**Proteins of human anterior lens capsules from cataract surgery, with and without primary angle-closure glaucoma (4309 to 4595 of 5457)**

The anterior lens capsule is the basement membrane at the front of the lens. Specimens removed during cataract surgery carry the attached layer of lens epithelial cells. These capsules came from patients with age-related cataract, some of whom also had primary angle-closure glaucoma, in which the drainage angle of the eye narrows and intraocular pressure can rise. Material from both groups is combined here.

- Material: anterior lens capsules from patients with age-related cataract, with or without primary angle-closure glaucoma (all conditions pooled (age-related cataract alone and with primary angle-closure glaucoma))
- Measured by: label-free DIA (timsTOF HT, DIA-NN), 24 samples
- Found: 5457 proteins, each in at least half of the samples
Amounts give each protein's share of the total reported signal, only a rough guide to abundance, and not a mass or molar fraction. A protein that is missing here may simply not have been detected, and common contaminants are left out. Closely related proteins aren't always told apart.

| rank | gene | amount (ppm) | detected in |
| --- | --- | --- | --- |
| 4309 | GAB1 | 12 | 21/24 |
| 4310 | MYCBP2 | 12 | 24/24 |
| 4311 | MCM6 | 12 | 22/24 |
| 4312 | NUBP2 | 12 | 24/24 |
| 4313 | DRAP1 | 12 | 22/24 |
| 4314 | COQ7 | 12 | 23/24 |
| 4315 | RNLS | 12 | 20/24 |
| 4316 | WDR26 | 12 | 24/24 |
| 4317 | CNNM3 | 12 | 24/24 |
| 4318 | GRIA4 | 12 | 24/24 |
| 4319 | RFC5 | 12 | 23/24 |
| 4320 | GTPBP4 | 12 | 22/24 |
| 4321 | PPT2 | 12 | 22/24 |
| 4322 | RETREG3 | 12 | 24/24 |
| 4323 | PIP4K2B | 12 | 20/24 |
| 4324 | PLA2G6 | 12 | 24/24 |
| 4325 | BABAM1 | 12 | 24/24 |
| 4326 | CFDP1 | 12 | 19/24 |
| 4327 | SNX15 | 12 | 22/24 |
| 4328 | SNX30 | 12 | 22/24 |
| 4329 | LSR | 12 | 22/24 |
| 4330 | MINDY2 | 12 | 15/24 |
| 4331 | INTS3 | 12 | 22/24 |
| 4332 | ERAP2 | 12 | 14/24 |
| 4333 | WDR81 | 12 | 23/24 |
| 4334 | KAZN | 12 | 19/24 |
| 4335 | FNBP1 | 12 | 24/24 |
| 4336 | MIA2 | 12 | 20/24 |
| 4337 | MRPS11 | 12 | 23/24 |
| 4338 | TRAF6 | 12 | 23/24 |
| 4339 | RMC1 | 12 | 24/24 |
| 4340 | NFAT5 | 12 | 22/24 |
| 4341 | THOC5 | 12 | 16/24 |
| 4342 | BTAF1 | 12 | 19/24 |
| 4343 | CDC37L1 | 12 | 22/24 |
| 4344 | ARFIP2 | 12 | 20/24 |
| 4345 | GTF3C3 | 12 | 24/24 |
| 4346 | LRRC41 | 12 | 24/24 |
| 4347 | LIPI | 12 | 14/24 |
| 4348 | AKTIP | 12 | 23/24 |
| 4349 | NDRG4 | 12 | 21/24 |
| 4350 | LIPA | 12 | 23/24 |
| 4351 | PIK3R1 | 12 | 19/24 |
| 4352 | METTL17 | 12 | 18/24 |
| 4353 | QRSL1 | 12 | 23/24 |
| 4354 | RING1 | 12 | 19/24 |
| 4355 | FAM13A | 12 | 18/24 |
| 4356 | NHS | 12 | 16/24 |
| 4357 | MLF2 | 12 | 19/24 |
| 4358 | ZNFX1 | 12 | 23/24 |
| 4359 | CYP2U1 | 12 | 22/24 |
| 4360 | COQ6 | 12 | 23/24 |
| 4361 | PZP | 12 | 16/24 |
| 4362 | YIPF6 | 12 | 20/24 |
| 4363 | FYTTD1 | 12 | 17/24 |
| 4364 | EPN1 | 12 | 23/24 |
| 4365 | LGI3 | 12 | 22/24 |
| 4366 | NELFE | 12 | 22/24 |
| 4367 | MAN2B1 | 12 | 23/24 |
| 4368 | PGK2 | 12 | 17/24 |
| 4369 | NBN | 12 | 20/24 |
| 4370 | MRPS18C | 12 | 22/24 |
| 4371 | CGGBP1 | 12 | 22/24 |
| 4372 | ST6GALNAC5 | 12 | 22/24 |
| 4373 | DTX3 | 12 | 23/24 |
| 4374 | IKBKB | 12 | 24/24 |
| 4375 | MINDY3 | 12 | 22/24 |
| 4376 | ARHGEF6 | 12 | 22/24 |
| 4377 | NECAP2 | 12 | 24/24 |
| 4378 | F13B | 12 | 15/24 |
| 4379 | ERCC4 | 12 | 21/24 |
| 4380 | GATB | 12 | 22/24 |
| 4381 | EXOSC4 | 12 | 24/24 |
| 4382 | TUBGCP4 | 12 | 24/24 |
| 4383 | GPLD1 | 12 | 18/24 |
| 4384 | CARD19 | 12 | 22/24 |
| 4385 | CORO2A | 12 | 24/24 |
| 4386 | WDR70 | 12 | 22/24 |
| 4387 | NMT2 | 11 | 24/24 |
| 4388 | ADAMTSL4 | 11 | 21/24 |
| 4389 | COMMD9 | 11 | 24/24 |
| 4390 | COX19 | 11 | 22/24 |
| 4391 | MLYCD | 11 | 23/24 |
| 4392 | KCMF1 | 11 | 23/24 |
| 4393 | COL6A3 | 11 | 21/24 |
| 4394 | PECR | 11 | 17/24 |
| 4395 | SDF4 | 11 | 20/24 |
| 4396 | PDZD2 | 11 | 21/24 |
| 4397 | PRXL2B | 11 | 23/24 |
| 4398 | CHMP7 | 11 | 20/24 |
| 4399 | CLP1 | 11 | 20/24 |
| 4400 | RAF1 | 11 | 20/24 |
| 4401 | NELFA | 11 | 24/24 |
| 4402 | TDRKH | 11 | 19/24 |
| 4403 | PRRC2A | 11 | 23/24 |
| 4404 | CCDC51 | 11 | 21/24 |
| 4405 | PPP2R5C | 11 | 22/24 |
| 4406 | KIAA1191 | 11 | 24/24 |
| 4407 | SLC35B1 | 11 | 23/24 |
| 4408 | MRPL28 | 11 | 22/24 |
| 4409 | SHOC2 | 11 | 24/24 |
| 4410 | NAT10 | 11 | 20/24 |
| 4411 | IGF1R | 11 | 17/24 |
| 4412 | HIGD2A | 11 | 20/24 |
| 4413 | SMARCD2 | 11 | 18/24 |
| 4414 | SLC25A23 | 11 | 24/24 |
| 4415 | RNF214 | 11 | 16/24 |
| 4416 | CTR9 | 11 | 22/24 |
| 4417 | AHCTF1 | 11 | 24/24 |
| 4418 | ARIH1 | 11 | 24/24 |
| 4419 | YME1L1 | 11 | 22/24 |
| 4420 | MCM7 | 11 | 19/24 |
| 4421 | DMRTA2 | 11 | 24/24 |
| 4422 | EFL1 | 11 | 24/24 |
| 4423 | COQ3 | 11 | 18/24 |
| 4424 | PPP1R2 | 11 | 19/24 |
| 4425 | FBLIM1 | 11 | 18/24 |
| 4426 | ADCK1 | 11 | 16/24 |
| 4427 | TMEM126B | 11 | 24/24 |
| 4428 | RAVER1 | 11 | 24/24 |
| 4429 | FCHO2 | 11 | 24/24 |
| 4430 | GUF1 | 11 | 20/24 |
| 4431 | USP8 | 11 | 24/24 |
| 4432 | UBQLN4 | 11 | 23/24 |
| 4433 | WDR35 | 11 | 24/24 |
| 4434 | DIPK1A | 11 | 22/24 |
| 4435 | RBMS1 | 11 | 20/24 |
| 4436 | HS6ST1 | 11 | 21/24 |
| 4437 | TSEN34 | 11 | 24/24 |
| 4438 | NUBPL | 11 | 21/24 |
| 4439 | CTDNEP1 | 11 | 23/24 |
| 4440 | WTAP | 11 | 22/24 |
| 4441 | TMCC1 | 11 | 22/24 |
| 4442 | TUSC3 | 11 | 22/24 |
| 4443 | PPIP5K2 | 11 | 24/24 |
| 4444 | NRIP3 | 11 | 22/24 |
| 4445 | GOLT1B | 11 | 24/24 |
| 4446 | XPC | 11 | 23/24 |
| 4447 | PITX3 | 11 | 14/24 |
| 4448 | TTC5 | 11 | 17/24 |
| 4449 | UQCC2 | 11 | 23/24 |
| 4450 | LETMD1 | 11 | 19/24 |
| 4451 | HDAC7 | 11 | 19/24 |
| 4452 | MAN2A2 | 11 | 23/24 |
| 4453 | OGDHL | 11 | 22/24 |
| 4454 | LYAR | 11 | 18/24 |
| 4455 | ADAMTS10 | 11 | 15/24 |
| 4456 | GOPC | 11 | 24/24 |
| 4457 | SRRM2 | 11 | 24/24 |
| 4458 | FNBP4 | 11 | 19/24 |
| 4459 | TMEM214 | 11 | 23/24 |
| 4460 | PPP1R10 | 11 | 18/24 |
| 4461 | NCBP2AS2 | 11 | 22/24 |
| 4462 | GXYLT2 | 11 | 18/24 |
| 4463 | TCAF2 | 11 | 24/24 |
| 4464 | PUS1 | 11 | 23/24 |
| 4465 | CD58 | 11 | 22/24 |
| 4466 | CHD2 | 11 | 18/24 |
| 4467 | VCPIP1 | 11 | 24/24 |
| 4468 | TTC9 | 11 | 21/24 |
| 4469 | HAX1 | 11 | 21/24 |
| 4470 | MAN2B2 | 11 | 23/24 |
| 4471 | SLC25A21 | 11 | 22/24 |
| 4472 | USP19 | 11 | 21/24 |
| 4473 | TSC2 | 11 | 14/24 |
| 4474 | ZNF536 | 11 | 22/24 |
| 4475 | TNK1 | 11 | 21/24 |
| 4476 | PCDH7 | 11 | 23/24 |
| 4477 | GSDMA | 11 | 16/24 |
| 4478 | IRF3 | 11 | 22/24 |
| 4479 | CTF1 | 11 | 17/24 |
| 4480 | VIPAS39 | 11 | 24/24 |
| 4481 | GJA3 | 11 | 13/24 |
| 4482 | MOCS3 | 11 | 24/24 |
| 4483 | SELENOT | 11 | 23/24 |
| 4484 | MYD88 | 11 | 24/24 |
| 4485 | ARMC8 | 11 | 24/24 |
| 4486 | P3H4 | 11 | 21/24 |
| 4487 | EXOSC8 | 11 | 20/24 |
| 4488 | TP53I13 | 11 | 16/24 |
| 4489 | SMIM11 | 11 | 20/24 |
| 4490 | PSMG4 | 11 | 18/24 |
| 4491 | CTDP1 | 11 | 23/24 |
| 4492 | CCL20 | 11 | 16/24 |
| 4493 | NOB1 | 11 | 23/24 |
| 4494 | AKAP8 | 11 | 23/24 |
| 4495 | DECR2 | 11 | 24/24 |
| 4496 | NAA30 | 11 | 22/24 |
| 4497 | TSPAN9 | 11 | 22/24 |
| 4498 | RAC2 | 11 | 20/24 |
| 4499 | RFC1 | 11 | 18/24 |
| 4500 | MEMO1 | 11 | 24/24 |
| 4501 | MAP6 | 11 | 23/24 |
| 4502 | ISCA2 | 11 | 15/24 |
| 4503 | OSGEPL1 | 11 | 20/24 |
| 4504 | PPP4R2 | 11 | 22/24 |
| 4505 | MAPK9 | 11 | 24/24 |
| 4506 | GABPA | 11 | 22/24 |
| 4507 | DSC2 | 11 | 23/24 |
| 4508 | IMPDH1 | 11 | 18/24 |
| 4509 | EFR3A | 10 | 23/24 |
| 4510 | PALS1 | 10 | 23/24 |
| 4511 | NEXN | 10 | 18/24 |
| 4512 | BCAR3 | 10 | 24/24 |
| 4513 | ANKRD44 | 10 | 17/24 |
| 4514 | ASH2L | 10 | 18/24 |
| 4515 | RBM26 | 10 | 22/24 |
| 4516 | FETUB | 10 | 17/24 |
| 4517 | PKP2 | 10 | 23/24 |
| 4518 | PPP2R5B | 10 | 23/24 |
| 4519 | RRP9 | 10 | 18/24 |
| 4520 | HS3ST3B1/HS3ST3A1 | 10 | 21/24 |
| 4521 | CPVL | 10 | 13/24 |
| 4522 | SNX18 | 10 | 23/24 |
| 4523 | BRAF | 10 | 21/24 |
| 4524 | C2CD5 | 10 | 23/24 |
| 4525 | GABARAPL2 | 10 | 21/24 |
| 4526 | ANGPTL4 | 10 | 12/24 |
| 4527 | TFB1M | 10 | 22/24 |
| 4528 | TTC1 | 10 | 23/24 |
| 4529 | ARFGAP1 | 10 | 19/24 |
| 4530 | STRN4 | 10 | 20/24 |
| 4531 | ATP6AP2 | 10 | 15/24 |
| 4532 | GLB1L2 | 10 | 24/24 |
| 4533 | GOLM2 | 10 | 24/24 |
| 4534 | CCDC43 | 10 | 22/24 |
| 4535 | FBXL20 | 10 | 20/24 |
| 4536 | RNASEH2A | 10 | 22/24 |
| 4537 | GTF2H4 | 10 | 20/24 |
| 4538 | PRKCG | 10 | 17/24 |
| 4539 | NHLRC3 | 10 | 22/24 |
| 4540 | PKN1 | 10 | 24/24 |
| 4541 | PRPF39 | 10 | 24/24 |
| 4542 | CALB2 | 10 | 17/24 |
| 4543 | HTATIP2 | 10 | 23/24 |
| 4544 | CHRM1 | 10 | 20/24 |
| 4545 | STBD1 | 10 | 24/24 |
| 4546 | AAK1 | 10 | 22/24 |
| 4547 | CNNM1 | 10 | 22/24 |
| 4548 | GSK3A | 10 | 24/24 |
| 4549 | SCO2 | 10 | 21/24 |
| 4550 | NAA25 | 10 | 24/24 |
| 4551 | PPP2R1B | 10 | 22/24 |
| 4552 | POLG | 10 | 21/24 |
| 4553 | FCGRT | 10 | 23/24 |
| 4554 | DHTKD1 | 10 | 22/24 |
| 4555 | XXYLT1 | 10 | 24/24 |
| 4556 | GUSB | 10 | 22/24 |
| 4557 | ATG101 | 10 | 16/24 |
| 4558 | ANKMY2 | 10 | 24/24 |
| 4559 | RBM10 | 10 | 24/24 |
| 4560 | OSBPL3 | 10 | 12/24 |
| 4561 | FAM120B | 10 | 22/24 |
| 4562 | GLT8D1 | 10 | 22/24 |
| 4563 | PNKD | 10 | 15/24 |
| 4564 | ZMYND8 | 10 | 23/24 |
| 4565 | SYN2 | 10 | 19/24 |
| 4566 | ECHDC2 | 10 | 19/24 |
| 4567 | PIK3R4 | 10 | 24/24 |
| 4568 | PPWD1 | 10 | 21/24 |
| 4569 | RPL7L1 | 10 | 23/24 |
| 4570 | FJX1 | 10 | 22/24 |
| 4571 | MAP2K6 | 10 | 23/24 |
| 4572 | IDNK | 10 | 17/24 |
| 4573 | GIGYF2 | 10 | 22/24 |
| 4574 | NPRL3 | 10 | 20/24 |
| 4575 | GNPNAT1 | 10 | 24/24 |
| 4576 | GRAMD4 | 10 | 22/24 |
| 4577 | SH3BP5L | 10 | 19/24 |
| 4578 | EDC3 | 10 | 22/24 |
| 4579 | PDGFB | 10 | 15/24 |
| 4580 | RPAP1 | 9.9 | 23/24 |
| 4581 | NUMBL | 9.9 | 18/24 |
| 4582 | ERAL1 | 9.9 | 12/24 |
| 4583 | CYP4F11 | 9.9 | 20/24 |
| 4584 | RBSN | 9.9 | 23/24 |
| 4585 | SPIN1 | 9.9 | 22/24 |
| 4586 | SPRYD7 | 9.9 | 24/24 |
| 4587 | ICOSLG | 9.9 | 24/24 |
| 4588 | ADISSP | 9.9 | 23/24 |
| 4589 | DMBT1 | 9.9 | 17/24 |
| 4590 | ZFYVE21 | 9.9 | 22/24 |
| 4591 | PRTN3 | 9.9 | 19/24 |
| 4592 | RWDD1 | 9.9 | 21/24 |
| 4593 | UGDH | 9.9 | 23/24 |
| 4594 | UNG | 9.9 | 21/24 |
| 4595 | UBQLN2 | 9.8 | 21/24 |